**SLCO2B1 – Solute carrier organic anion transporter family member 2B1, Homo sapiens**

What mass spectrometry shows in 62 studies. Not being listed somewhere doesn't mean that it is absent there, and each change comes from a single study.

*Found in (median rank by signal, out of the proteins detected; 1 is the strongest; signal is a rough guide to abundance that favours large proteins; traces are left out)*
  Caco-2 cells  rank 1300 of 3900 (2 studies, 790 to 1800)
  hepatocytes  rank 1400 of 3500 (7 studies, 1100 to 1700)
  primary hepatocytes  rank 1700 of 5400 (2 studies, 1400 to 2100)
  liver  rank 1700 of 4900 (14 studies, middle half 1400 to 2400)
  liver spheroids  rank 2500 of 5900 (1 study)
  bronchoalveolar lavage fluid  rank 2200 of 4600 (1 study)
  pleura  rank 2400 of 5500 (1 study)
  iPSC-derived macrophages  rank 2800 of 7200 (2 studies, 2400 to 3200)
  induced hepatocytes  rank 2600 of 5900 (1 study)
  monocyte-derived macrophages  rank 2900 of 6200 (2 studies, 2200 to 3500)
  hepatocyte spheroids  rank 2200 of 3400 (2 studies, 1900 to 2500)
  metastatic pancreatic ductal adenocarcinoma tumor  rank 3200 of 7000 (1 study)
  iPSC-derived microglia  rank 2700 of 5000 (2 studies, 1900 to 3500)
  microglia  rank 3400 of 7200 (1 study)
  hepatic progenitor cells  rank 2300 of 3400 (1 study)
  HepG2 cells  rank 3900 of 6500 (2 studies, 2200 to 5600)
  SW1463 cells  rank 4800 of 8600 (1 study)
  synovial membrane  rank 4500 of 7000 (1 study)
  prefrontal cortex  rank 5500 of 8500 (1 study)

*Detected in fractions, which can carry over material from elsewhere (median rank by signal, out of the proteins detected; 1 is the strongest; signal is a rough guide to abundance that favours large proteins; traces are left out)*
  monocyte-derived macrophages, cell surface  rank 180 of 890 (1 study)
  TOM-1 cells, cell surface  rank 410 of 2300 (1 study)
  Caco-2 cells, membranes  rank 610 of 2600 (1 study)
  liver, microsomes  rank 1000 of 3800 (1 study)
  liver, low-speed pellet  rank 1100 of 3600 (1 study)

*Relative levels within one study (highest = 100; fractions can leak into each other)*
  hepatocytes 100, Kupffer cells 18
  TOM-1 cells cell surface 100
  Caco-2 cells membranes 100

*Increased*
  differentiated cells vs stem cells, in differentiated epithelial cells of human colon organoids grown in vitro vs stem cells of human colon organoids grown in vitro: 2.9-fold (n=3)
  10 mM FAC vs untreated, in human Huh7 hepatoma cells: 2-fold (n=4)
  10 mM FAC with copper vs untreated, in human Huh7 hepatoma cells: 2-fold (n=4)
  induced hepatocytes vs iPSCs, both control, in induced hepatocytes differentiated from human iPSCs in culture vs human induced pluripotent stem cells: quantified only in iHep control (n=5)
  day 11 of differentiation vs day 0 iPSCs, in human Ff-I01 iPSCs differentiated into hepatocyte-like cells in 2D culture: 4.9-fold (n=3)
  day 13 of differentiation vs day 0 iPSCs, in human Ff-I01 iPSCs differentiated into hepatocyte-like cells in 2D culture: 38-fold (n=3)
  day 17 of differentiation vs day 0 iPSCs, in human Ff-I01 iPSCs differentiated into hepatocyte-like cells in 2D culture: 39-fold (n=2)
  day 21 of differentiation vs day 0 iPSCs, in human Ff-I01 iPSCs differentiated into hepatocyte-like cells in 2D culture: 23-fold (n=3)
  hepatocellular carcinoma vs intrahepatic cholangiocarcinoma on normal liver, in fresh-frozen tumour tissue from patients with liver or bile duct cancers: 11-fold (n=6)
  M2c (M-CSF, then IL-10) vs M1 (GM-CSF, then LPS and IFN-γ), in primary human monocyte-derived macrophages differentiated in vitro from blood CD14+ monocytes: quantified only in M2c (n=4)

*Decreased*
  adrenocortical tumour vs normal adrenal tissue, in adrenal gland tissue from children: 2.6-fold (n=32)
  term vs second trimester gestation, in extracellular vesicles isolated from human amniotic fluid: quantified only in Second trimester (n=6)
  TNFa-mix vs untreated, in human Caco-2 cells: 2.8-fold (n=6)
  HNF4A DNA-binding domain deletion vs wild type, at day 9, in hepatic progenitor cells (day 9 of differentiation) derived from human embryonic stem cells: quantified only in Day 9 WT (n=4)
  HNF4A DNA-binding domain deletion vs wild type, at day 16, in immature hepatocytes (day 16 of differentiation) derived from human embryonic stem cells: quantified only in Day 16 WT (n=4)
  live pathobiont cocktail (24 h) vs no treatment, in preterm infant-derived intestinal epithelial organoid monolayers: 2.1-fold (n=3)
  LPS (6 h) vs unstimulated, in human iPSC-derived macrophages (KOLF2 line) differentiated in culture: 2.8-fold (n=3)
  LPS (24 h) vs unstimulated, in human iPSC-derived macrophages (KOLF2 line) differentiated in culture: 3.2-fold (n=3)
  hepatocellular carcinoma tumor vs adjacent non-tumor tissue, in liver tissue from patients with hepatocellular carcinoma: 4-fold (n=124)
  hepatocellular carcinoma tumor vs matched adjacent non-tumor tissue, in liver tissue of hepatocellular carcinoma patients: 2.7-fold (n=8)
  lymphocyte-rich hepatocellular carcinoma vs adjacent normal tissue, in formalin-fixed paraffin-embedded liver tissue from patients with hepatocellular carcinoma: 2.2-fold (n=13)
  hepatocellular carcinoma tumor vs adjacent non-tumorous liver, in immune cell-depleted cell pellets (tumor, hepatocyte and stromal cells) from liver tissue of patients with hepatocellular carcinoma: 2.2-fold (n=29)
  large cell neuroendocrine carcinoma vs adenocarcinoma, in early-stage non-small cell lung cancer tumours: 1.3-fold (n=10)
  interferon gamma (M1 polarisation) vs M-CSF-only control, in surface proteins of human monocyte-derived macrophages differentiated in culture from CD14+ blood monocytes: 6.8-fold (n=2)
  interleukin-4 (M2a polarisation) vs M-CSF-only control, in surface proteins of human monocyte-derived macrophages differentiated in culture from CD14+ blood monocytes: 2.6-fold (n=2)
  CAF-induced MDSC vs immature dendritic cells, in monocyte-derived myeloid cells from healthy human blood donors: 3.8-fold (n=3)
  MVA infection (12 h) vs mock-infected (12 h), in PMA-differentiated human THP-1 macrophages: 2-fold (n=2)
  MVA infection with cytosine arabinoside (12 h) vs mock-infected (12 h), in PMA-differentiated human THP-1 macrophages: 1.8-fold (n=2)
  heat-inactivated MVA (12 h) vs mock-infected (12 h), in PMA-differentiated human THP-1 macrophages: 1.5-fold (n=2)

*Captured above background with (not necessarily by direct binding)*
  wild-type envelope pull-down vs control pull-down, in anti-FLAG pull-downs from human Huh7 cells expressing FLAG-tagged dengue virus envelope protein: quantified only in Huh7 WT E (n=3)
  E273T envelope pull-down vs control pull-down, in anti-FLAG pull-downs from human Huh7 cells expressing FLAG-tagged dengue virus envelope protein: quantified only in Huh7 E273T (n=3)
  basolateral biotinylated pull-down vs non-biotinylated background, in NeutrAvidin pull-downs from polarized human T84 cell monolayers on transwell inserts: 2.1-fold (n=4)

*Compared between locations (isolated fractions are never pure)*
  isolated cerebral vessels vs bulk cortical tissue, in cortical brain tissue of healthy adult humans: 13-fold higher (n=4)
  liver sinusoidal endothelial cells vs hepatocytes, in Homo sapiens: quantified only in Hepatocytes (n=3)

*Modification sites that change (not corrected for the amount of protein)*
  K702 ubiquitylation (GlyGly on lysine) (O94956): atrial fibrillation vs sinus rhythm, in left atrial appendage tissue of patients undergoing cardiac valve surgery: 1.6-fold higher (n=3)
  K703 ubiquitylation (GlyGly on lysine) (O94956): atrial fibrillation vs sinus rhythm, in left atrial appendage tissue of patients undergoing cardiac valve surgery: 1.6-fold higher (n=3)
  S320 phosphorylation (O94956): lapatinib (24 h) vs DMSO, in human OE19 oesophageal adenocarcinoma cells: 4.1-fold higher (n=3)
  S34 phosphorylation (O94956): lapatinib (24 h) vs DMSO, in human OE19 oesophageal adenocarcinoma cells: 6.1-fold higher (n=3)